== PRRC2C (Proline rich coiled-coil 2C) in Bos taurus [A0A3Q1M475] ==

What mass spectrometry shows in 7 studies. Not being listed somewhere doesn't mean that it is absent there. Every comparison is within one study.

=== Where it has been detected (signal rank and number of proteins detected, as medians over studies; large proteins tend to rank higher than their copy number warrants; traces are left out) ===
- MDBK cells (Bos taurus with Caprine alphaherpesvirus 1) | rank 430 of 3100 (1 study)
- MDBK cells | rank 440 of 3100 (1 study)
- testis | rank 980 of 4400 (1 study)
- granulosa cells | rank 1800 of 4100 (1 study)
- myoblasts | rank 2000 of 4800 (1 study)
- arcuate nucleus | rank 2400 of 4300 (1 study)
- kidney | rank 3700 of 5200 (1 study)

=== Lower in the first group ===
- conventional differentiation medium vs undifferentiated myoblasts in myoblast medium, in primary bovine myoblast lines derived from skeletal muscle and expanded in culture: 1.5× (n=2)

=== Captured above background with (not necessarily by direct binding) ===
- anti-alpha4s pull-down vs OX8 control antibody pull-down, in immunoprecipitates from bovine testis: 15× (n=4)